exg1 (Glucan 1,3-beta-glucosidase 1), Schizosaccharomyces pombe [Q9URU6]

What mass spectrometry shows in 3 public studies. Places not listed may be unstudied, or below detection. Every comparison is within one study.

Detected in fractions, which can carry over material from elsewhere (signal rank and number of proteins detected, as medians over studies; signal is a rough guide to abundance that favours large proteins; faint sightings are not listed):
cultured cells, culture medium | #19 of 2800 (1 study)

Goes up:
thiamine (3 h, slp1 repression) vs no thiamine (3 h) [fission yeast p41-nmt1:slp1 cells grown in EMM]: 29x (n=4)
thiamine (4 h, slp1 repression) vs 0 h [fission yeast p41-nmt1:slp1 cells grown in EMM]: 45x (n=4)
thiamine (5 h, slp1 repression) vs 0 h [fission yeast p41-nmt1:slp1 cells grown in EMM]: 57x (n=4)
thiamine (6 h, slp1 repression) vs 0 h [fission yeast p41-nmt1:slp1 cells grown in EMM]: 78x (n=4)
phosphate-free medium for 12 h vs before starvation [Schizosaccharomyces pombe whole-cell lysates]: 2.9x
phosphate-free medium for 24 h vs before starvation [Schizosaccharomyces pombe whole-cell lysates]: 7.2x
phosphate starvation for 12 h vs phosphate-replete medium [culture medium of Schizosaccharomyces pombe cells grown in defined synthetic medium for 12 h]: 7.4x (n=3)